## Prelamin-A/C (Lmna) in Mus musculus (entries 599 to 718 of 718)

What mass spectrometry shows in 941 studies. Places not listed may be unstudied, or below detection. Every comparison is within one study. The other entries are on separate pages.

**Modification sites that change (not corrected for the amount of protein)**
- S107 phosphorylation (P48678): mouse 3T3-L1 adipocytes differentiated in culture | dexamethasone vs untreated, both insulin-stimulated | 1.7x higher (n=4)
- S107 phosphorylation (P48678): mouse 3T3-L1 adipocytes differentiated in culture | dexamethasone vs untreated, both unstimulated | 2x higher (n=4)
- S12 phosphorylation (P48678): mouse 3T3-L1 adipocytes differentiated in culture | dexamethasone vs untreated, both insulin-stimulated | 2.3x higher (n=4)
- S12 phosphorylation (P48678): mouse 3T3-L1 adipocytes differentiated in culture | dexamethasone vs untreated, both unstimulated | 2.5x higher (n=4)
- S12 phosphorylation (P48678): quiescent primary lung fibroblasts from mice, grown to confluence in culture | 450 mOsm/l medium vs 350 mOsm/l control, both at 37 °C | 3.2x lower (n=2)
- S12 phosphorylation (P48678): quiescent primary lung fibroblasts from mice, grown to confluence in culture | 32 °C vs 37 °C, both in 350 mOsm/l medium | 2.2x lower (n=2)
- S12 phosphorylation (P48678): mouse NIH3T3 cell clones stably expressing human Erk1 | day 3 vs day 1 after plating, wild-type Erk1 | 3x lower (n=3)
- S12 phosphorylation (P48678): mouse NIH3T3 cell clones stably expressing human Erk1 | day 3 vs day 1 after plating, Erk1 R84H | 2.1x lower (n=3)
- S143 phosphorylation (P48678): ULK1/ULK2 double knockout mouse embryonic fibroblasts | human ULK1 re-expression vs vector control, both starved in HBSS | 3.1x higher (n=5)
- S17 phosphorylation (P48678): mouse Ba/F3 pro-B cells expressing JAK2 V617F | Ybx1 shRNA knockdown vs non-targeting shRNA | 1.9x lower (n=4)
- S17 phosphorylation (P48678): mouse NIH3T3 cell clones stably expressing human Erk1 | BVD-523 vs no inhibitor, Erk1 R84S, day 3 | 2x lower (n=3)
- S212 phosphorylation (P48678): 3T3-L1 adipocytes differentiated in culture from fibroblasts | BCNU and auranofin (2 h) vs untreated, both without insulin | 1.6x lower (n=4)
- S212 phosphorylation (P48678): 3T3-L1 adipocytes differentiated in culture from fibroblasts | insulin stimulation vs no insulin, both untreated | 1.6x lower (n=4)
- S212 phosphorylation (P48678): mouse 3T3-L1 adipocytes differentiated in culture | chronic insulin vs untreated, both insulin-stimulated | 2.4x lower (n=4)
- S212 phosphorylation (P48678): mouse 3T3-L1 adipocytes differentiated in culture | TNF vs untreated, both insulin-stimulated | 1.8x higher (n=4)
- S212 phosphorylation (P48678): ULK1/ULK2 double knockout mouse embryonic fibroblasts | human ULK1 re-expression vs vector control, both starved in HBSS | 1.8x higher (n=5)
- S22 phosphorylation (P48678): hippocampus of adult male C57BL/6N mice | pilocarpine-induced status epilepticus vs mock treatment, both 4 h after, diazepam given to both | 1.5x higher (n=4)
- S22 phosphorylation (P48678): liver of mice | long-acting glucagon analogue vs vehicle, chow diet | 1.6x higher (n=4)
- S22 phosphorylation (P48678): quiescent primary lung fibroblasts from mice, grown to confluence in culture | 450 mOsm/l medium vs 350 mOsm/l control, both at 37 °C | 1.4x lower (n=2)
- S22 phosphorylation (P48678): quiescent primary lung fibroblasts from mice, grown to confluence in culture | 32 °C vs 37 °C, both in 350 mOsm/l medium | 1.7x lower (n=2)
- S277 phosphorylation (P48678): mouse NMuMG mammary epithelial cells stably expressing the indicated construct | Fgfr2 lacking exon 18 overexpression vs GFP | 1.9x lower (n=4)
- S277 phosphorylation (P48678): mouse NMuMG mammary epithelial cells stably expressing the indicated construct | Fgfr2 lacking exon 18 vs full-length Fgfr2 | 1.6x lower (n=4)
- S301 phosphorylation (P48678): mouse 3T3-L1 adipocytes differentiated in culture | dexamethasone vs untreated, both insulin-stimulated | 1.8x higher (n=4)
- S301 phosphorylation (P48678): mouse 3T3-L1 adipocytes differentiated in culture | dexamethasone vs untreated, both unstimulated | 2.2x higher (n=4)
- S390 phosphorylation (P48678): mouse Ba/F3 pro-B cells expressing JAK2 | EPO vs untreated, wild-type JAK2 | 1.7x lower (n=4)
- S390 phosphorylation (P48678): mouse Ba/F3 pro-B cells expressing JAK2 | ruxolitinib and EPO vs EPO alone, wild-type JAK2 | 1.8x higher (n=4)
- S390 phosphorylation (P48678): hippocampus of adult male C57BL/6N mice | pilocarpine-induced status epilepticus vs mock treatment, both 4 h after, diazepam given to both | 1.3x higher (n=4)
- S390 phosphorylation (P48678): liver of adult male fasted mice with inducible hepatocyte-specific Lkb1 deletion or Cre-negative Lkb1 flox littermate controls | hepatocyte Lkb1 knockout vs wild type, fasted | quantified only in WT fasted (n=4)
- S390 phosphorylation (P48678): liver of mice | long-acting glucagon analogue vs vehicle, chow diet | 2x higher (n=4)
- S390 phosphorylation (P48678): quiescent primary lung fibroblasts from mice, grown to confluence in culture | 450 mOsm/l medium vs 350 mOsm/l control, both at 37 °C | 1.3x higher (n=2)
- S390 phosphorylation (P48678): quiescent primary lung fibroblasts from mice, grown to confluence in culture | 32 °C vs 37 °C, both in 350 mOsm/l medium | 1.3x lower (n=2)
- S390 phosphorylation (P48678): mouse NIH3T3 cell clones stably expressing human Erk1 | day 3 vs day 1 after plating, wild-type Erk1 | 2.8x lower (n=3)
- S390 and/or S392 phosphorylation (P48678): mouse 3T3-L1 adipocytes differentiated in culture | dexamethasone vs untreated, both insulin-stimulated | 1.9x higher (n=4)
- S390 and/or S392 phosphorylation (P48678): mouse 3T3-L1 adipocytes differentiated in culture | dexamethasone vs untreated, both unstimulated | 2.2x higher (n=4)
- S392 phosphorylation (P48678): mouse Ba/F3 pro-B cells expressing JAK2 | JAK2 V617F vs wild-type JAK2, both untreated | 1.6x lower (n=4)
- S392 phosphorylation (P48678): quiescent primary lung fibroblasts from mice, grown to confluence in culture | 32 °C vs 37 °C, both in 350 mOsm/l medium | 1.6x lower (n=2)
- S392 phosphorylation (P48678): mouse NMuMG mammary epithelial cells stably expressing the indicated construct | Fgfr2 lacking exon 18 overexpression vs GFP | 1.5x lower (n=4)
- S395 phosphorylation (P48678): mouse 3T3-L1 adipocytes differentiated in culture | dexamethasone vs untreated, both unstimulated | 8.6x higher (n=4)
- S398 phosphorylation (P48678): mouse 3T3-L1 adipocytes differentiated in culture | dexamethasone vs untreated, both insulin-stimulated | 5.5x higher (n=4)
- S398 phosphorylation (P48678): mouse 3T3-L1 adipocytes differentiated in culture | dexamethasone vs untreated, both unstimulated | 8x higher (n=4)
- S403 phosphorylation (P48678): 3T3-L1 adipocytes differentiated in culture from fibroblasts | insulin stimulation vs no insulin, both untreated | 2x lower (n=4)
- S403 phosphorylation (P48678): ULK1/ULK2 double knockout mouse embryonic fibroblasts | HBSS starvation (1 h) vs fed DMEM, in ULK1-re-expressing cells | 1.6x higher (n=5)
- S403 phosphorylation (P48678): mouse NIH3T3 cell clones stably expressing human Erk1 | day 3 vs day 1 after plating, wild-type Erk1 | 2.3x lower (n=3)
- S403 phosphorylation (P48678): mouse NMuMG mammary epithelial cells stably expressing the indicated construct | Fgfr2 lacking exon 18 overexpression vs GFP | 1.9x lower (n=4)
- S404 phosphorylation (P48678): ULK1/ULK2 double knockout mouse embryonic fibroblasts | HBSS starvation (1 h) vs fed DMEM, in ULK1-re-expressing cells | 2.1x lower (n=5)
- S404 phosphorylation (P48678): mouse embryonic stem cells (E14TG2a) differentiated towards epiblast-like cells | 30 min of epiblast-like cell induction vs untreated | 8.5x higher (n=4)
- S404 phosphorylation (P48678): left ventricle tissue of adult mice | enalapril and metoprolol vs saline, in sham-operated mice | 17x lower (n=6)
- S404 phosphorylation (P48678): hippocampus of adult male C57BL/6N mice | pilocarpine-induced status epilepticus vs mock treatment, both 4 h after, diazepam given to both | 1.9x higher (n=4)
- S404 phosphorylation (P48678): mouse NIH3T3 cell clones stably expressing human Erk1 | BVD-523 vs no inhibitor, wild-type Erk1, day 3 | 77x lower (n=3)
- S404+S406 phosphorylation (P48678): cortex of 4-6 week-old mice | TrkC D240A;D242A knock-in vs wild type | 1.6x lower (n=4)
- S406 phosphorylation (P48678): mouse 3T3-L1 adipocytes differentiated in culture | dexamethasone vs untreated, both insulin-stimulated | 14x lower (n=4)
- S406 phosphorylation (P48678): mouse Ba/F3 pro-B cells expressing JAK2 | ruxolitinib and EPO vs EPO alone, wild-type JAK2 | 3.1x higher (n=4)
- S406 phosphorylation (P48678): mouse Ba/F3 cells expressing FLT3-ITD with the insertion in the juxtamembrane domain | quizartinib (24 h) vs untreated | 11x higher (n=4)
- S406 phosphorylation (P48678): ULK1/ULK2 double knockout mouse embryonic fibroblasts | HBSS starvation (1 h) vs fed DMEM, in ULK1-re-expressing cells | 2.8x lower (n=5)
- S406 phosphorylation (P48678): Erk1-knockout, Erk2-null mouse embryonic stem cells expressing analogue-sensitive Erk2 Q103A and inducible cRAF-ErT2 | 1-NM-PP1 vs DMSO pretreatment, both with 4OHT induction | 2.5x lower (n=3)
- S406 phosphorylation (P48678): hippocampus of adult male C57BL/6N mice | pilocarpine-induced status epilepticus vs mock treatment, both 4 h after, diazepam given to both | 1.8x higher (n=4)
- S407 phosphorylation (P48678): mouse Ba/F3 pro-B cells expressing JAK2 | JAK2 V617F vs wild-type JAK2, both untreated | 2x lower (n=4)
- S407 phosphorylation (P48678): mouse Ba/F3 pro-B cells expressing JAK2 | EPO vs untreated, wild-type JAK2 | 2.2x lower (n=4)
- S407 phosphorylation (P48678): mouse embryonic stem cells (E14TG2a) differentiated towards epiblast-like cells | 30 min of epiblast-like cell induction vs untreated | 7.1x lower (n=4)
- S407 phosphorylation (P48678): mouse embryonic stem cells (E14TG2a) differentiated towards epiblast-like cells | 72 h of epiblast-like cell induction vs untreated | 9.3x lower (n=4)
- S407 phosphorylation (P48678): Erk1-knockout, Erk2-null mouse embryonic stem cells expressing analogue-sensitive Erk2 Q103A and inducible cRAF-ErT2 | 1-NM-PP1 vs DMSO pretreatment, both with 4OHT induction | 2.6x lower (n=3)
- S407 phosphorylation (P48678): hippocampus of adult male C57BL/6N mice | pilocarpine-induced status epilepticus vs mock treatment, both 4 h after, diazepam given to both | 1.9x higher (n=4)
- S407 phosphorylation (P48678): liver of mice | long-acting glucagon analogue vs vehicle, chow diet | 2.4x higher (n=4)
- S407 phosphorylation (P48678): mouse NMuMG mammary epithelial cells stably expressing the indicated construct | Fgfr2 lacking exon 18 fused to Bicc1 vs full-length Fgfr2 fused to Bicc1 | 1.6x higher (n=3)
- S409 phosphorylation (P48678): mouse Ba/F3 pro-B cells expressing JAK2 | ruxolitinib and EPO vs EPO alone, wild-type JAK2 | 2.8x higher (n=4)
- S424 phosphorylation (P48678): mouse 3T3-L1 adipocytes differentiated in culture | insulin (100 nM, 10 min) vs no insulin, in control cells | 13x higher (n=6)
- S424 phosphorylation (P48678): mouse 3T3-L1 adipocytes differentiated in culture | insulin (100 nM, 10 min) vs no insulin, in MPQ-treated cells | 4.3x higher (n=4)
- S424 phosphorylation (P48678): mouse 3T3-L1 adipocytes differentiated in culture | insulin (100 nM, 10 min) vs no insulin, in antimycin A-treated cells | 5x higher (n=4)
- S424 phosphorylation (P48678): hippocampus of adult male C57BL/6N mice | pilocarpine-induced status epilepticus vs mock treatment, both 4 h after, diazepam given to both | 2.5x higher (n=4)
- S426 phosphorylation (P48678): cultured hippocampal neurons from mouse embryos (DIV21) | high KCl (56 mM, 5 min) vs low KCl (5.6 mM, 5 min) | 2x higher (n=4)
- S428 phosphorylation (P48678): cortex of 4-6 week-old mice | TrkC D240A;D242A knock-in vs wild type | 1.7x lower (n=4)
- S429 phosphorylation (P48678): mouse 3T3-L1 adipocytes differentiated in culture | insulin (100 nM, 10 min) vs no insulin, in MPQ-treated cells | 2.7x higher (n=4)
- S429 phosphorylation (P48678): mouse NMuMG mammary epithelial cells stably expressing the indicated construct | Fgfr2 lacking exon 18 vs full-length Fgfr2 | 1.5x higher (n=4)
- S533 phosphorylation (P48678): ULK1/ULK2 double knockout mouse embryonic fibroblasts | HBSS starvation (1 h) vs fed DMEM, in ULK1-re-expressing cells | 1.5x lower (n=5)
- S533 phosphorylation (P48678): ULK1/ULK2 double knockout mouse embryonic fibroblasts | human ULK1 re-expression vs vector control, both starved in HBSS | 7.2x higher (n=5)
- S533 phosphorylation (P48678): quiescent primary lung fibroblasts from mice, grown to confluence in culture | 32 °C vs 37 °C, both in 350 mOsm/l medium | 1.4x lower (n=2)
- S546 phosphorylation (P48678): ULK1/ULK2 double knockout mouse embryonic fibroblasts | human ULK1 re-expression vs vector control, both starved in HBSS | 10x higher (n=5)
- S570 phosphorylation (P48678): mouse 3T3-L1 adipocytes differentiated in culture | dexamethasone vs untreated, both unstimulated | 1.9x higher (n=4)
- S570 phosphorylation (P48678): mouse NMuMG mammary epithelial cells stably expressing the indicated construct | Fgfr2 lacking exon 18 fused to Bicc1 vs full-length Fgfr2 fused to Bicc1 | 1.6x lower (n=3)
- S573 phosphorylation (P48678): mouse 3T3-L1 adipocytes differentiated in culture | dexamethasone vs untreated, both insulin-stimulated | 2.3x higher (n=4)
- S573 phosphorylation (P48678): mouse 3T3-L1 adipocytes differentiated in culture | dexamethasone vs untreated, both unstimulated | 2.8x higher (n=4)
- S575 phosphorylation (P48678): mouse NMuMG mammary epithelial cells stably expressing the indicated construct | Fgfr2 lacking exon 18 vs full-length Fgfr2 | 25x lower (n=4)
- S611 phosphorylation (P48678): 3T3-L1 adipocytes differentiated in culture from fibroblasts | insulin stimulation vs no insulin, both untreated | 2x higher (n=4)
- S616 phosphorylation (P48678): mouse NIH3T3 cell clones stably expressing human Erk1 | BVD-523 vs no inhibitor, wild-type Erk1, day 3 | 2.3x lower (n=3)
- S619 phosphorylation (P48678): mouse 3T3-L1 adipocytes differentiated in culture | chronic insulin vs untreated, both insulin-stimulated | 3.6x higher (n=4)
- S629 phosphorylation (P48678): ULK1/ULK2 double knockout mouse embryonic fibroblasts | human ULK1 re-expression vs vector control, both starved in HBSS | 2.3x higher (n=5)
- S633 phosphorylation (P48678): mouse 3T3-L1 adipocytes differentiated in culture | dexamethasone vs untreated, both insulin-stimulated | 1.5x higher (n=4)
- S637 phosphorylation (P48678): mouse 3T3-L1 adipocytes differentiated in culture | chronic insulin vs untreated, both insulin-stimulated | 2.3x lower (n=4)
- S637 phosphorylation (P48678): ULK1/ULK2 double knockout mouse embryonic fibroblasts | human ULK1 re-expression vs vector control, both starved in HBSS | 2x higher (n=5)
- S637 phosphorylation (P48678): mouse embryonic stem cells grown in SILAC medium | etoposide (0.5 µM, 4 h) vs untreated | 1.7x higher (n=2)
- S637 phosphorylation (P48678): cultured hippocampal neurons from mouse embryos (DIV21) | high KCl (56 mM, 5 min) vs low KCl (5.6 mM, 5 min) | 2.3x higher (n=4)
- S652 phosphorylation (P48678): mouse mammary tumour cells with a conditional p38a (Mapk14) allele, SILAC-labelled cultures, phosphopeptide-enriched | p38a deletion (4-hydroxytamoxifen) vs ethanol vehicle | 1.6x higher (n=7)
- S652 phosphorylation (P48678): mouse NIH3T3 cell clones stably expressing human Erk1 | day 3 vs day 1 after plating, wild-type Erk1 | 2.7x lower (n=3)
- S652 phosphorylation (P48678): mouse NIH3T3 cell clones stably expressing human Erk1 | day 3 vs day 1 after plating, Erk1 R84H | 2.7x lower (n=3)
- S652 phosphorylation (P48678): mouse NIH3T3 cell clones stably expressing human Erk1 | day 3 vs day 1 after plating, Erk1 R84S | 2.3x lower (n=3)
- S653 phosphorylation (P48678): mouse embryonic stem cells grown in SILAC medium | etoposide (0.5 µM, 4 h) vs untreated | 1.5x lower (n=2)
- S653 phosphorylation (P48678): mouse NIH3T3 cell clones stably expressing human Erk1 | day 3 vs day 1 after plating, wild-type Erk1 | 2.6x lower (n=3)
- S653 phosphorylation (P48678): mouse NIH3T3 cell clones stably expressing human Erk1 | day 3 vs day 1 after plating, Erk1 R84H | 2.8x lower (n=3)
- S653 phosphorylation (P48678): mouse NIH3T3 cell clones stably expressing human Erk1 | day 3 vs day 1 after plating, Erk1 R84S | 2.3x lower (n=3)
- S66 phosphorylation (P48678): ULK1/ULK2 double knockout mouse embryonic fibroblasts | human ULK1 re-expression vs vector control, both starved in HBSS | 2.9x higher (n=5)
- S66 phosphorylation (P48678): mouse NIH3T3 cell clones stably expressing human Erk1 | day 3 vs day 1 after plating, Erk1 R84H | 2.6x higher (n=3)
- S66 phosphorylation (P48678): mouse NIH3T3 cell clones stably expressing human Erk1 | day 3 vs day 1 after plating, Erk1 R84S | 2.2x higher (n=3)
- T19 phosphorylation (P48678): mouse 3T3-L1 adipocytes differentiated in culture | insulin (100 nM, 10 min) vs no insulin, in dexamethasone-treated cells | 3.1x higher (n=4)
- T19 phosphorylation (P48678): mouse 3T3-L1 adipocytes differentiated in culture | TNF vs untreated, both insulin-stimulated | 4x higher (n=4)
- T19 phosphorylation (P48678): mouse Ba/F3 pro-B cells expressing JAK2 | JAK2 V617F vs wild-type JAK2, both untreated | 2.5x higher (n=4)
- T19 phosphorylation (P48678): mouse Ba/F3 pro-B cells expressing JAK2 | EPO vs untreated, wild-type JAK2 | 1.9x higher (n=4)
- T19 phosphorylation (P48678): mouse Ba/F3 pro-B cells expressing JAK2 | ruxolitinib and EPO vs EPO alone, wild-type JAK2 | 1.7x higher (n=4)
- T19 phosphorylation (P48678): mouse embryonic stem cells grown in SILAC medium | etoposide (0.5 µM, 4 h) vs untreated | 3x lower (n=2)
- T19 phosphorylation (P48678): hippocampus of adult male C57BL/6N mice | pilocarpine-induced status epilepticus vs mock treatment, both 4 h after, diazepam given to both | 1.7x higher (n=4)
- T24 phosphorylation (P48678): mouse 3T3-L1 adipocytes differentiated in culture | TNF vs untreated, both unstimulated | 3.2x lower (n=4)
- T3 phosphorylation (P48678): mouse NIH3T3 cell clones stably expressing human Erk1 | day 3 vs day 1 after plating, wild-type Erk1 | 5.3x lower (n=3)
- T3 phosphorylation (P48678): mouse NIH3T3 cell clones stably expressing human Erk1 | day 3 vs day 1 after plating, Erk1 R84H | 5.9x lower (n=3)
- T3 phosphorylation (P48678): mouse NIH3T3 cell clones stably expressing human Erk1 | day 3 vs day 1 after plating, Erk1 R84S | 3.5x lower (n=3)
- T394 phosphorylation (P48678): mouse 3T3-L1 adipocytes differentiated in culture | dexamethasone vs untreated, both insulin-stimulated | 3.7x higher (n=4)
- T394 phosphorylation (P48678): mouse 3T3-L1 adipocytes differentiated in culture | dexamethasone vs untreated, both unstimulated | 6.1x higher (n=4)
- T416 phosphorylation (P48678): mouse Ba/F3 pro-B cells expressing JAK2 V617F | Ybx1 shRNA knockdown vs non-targeting shRNA | 1.8x lower (n=4)
- T548 phosphorylation (P48678): ULK1/ULK2 double knockout mouse embryonic fibroblasts | human ULK1 re-expression vs vector control, both starved in HBSS | 6.7x higher (n=5)
- T548 phosphorylation (P48678): mouse NIH3T3 cell clones stably expressing human Erk1 | day 3 vs day 1 after plating, wild-type Erk1 | 2.1x higher (n=3)
- T548 phosphorylation (P48678): mouse NIH3T3 cell clones stably expressing human Erk1 | day 3 vs day 1 after plating, Erk1 R84H | 2.4x lower (n=3)
- T548 phosphorylation (P48678): mouse NIH3T3 cell clones stably expressing human Erk1 | BVD-523 vs no inhibitor, wild-type Erk1, day 3 | 4.2x lower (n=3)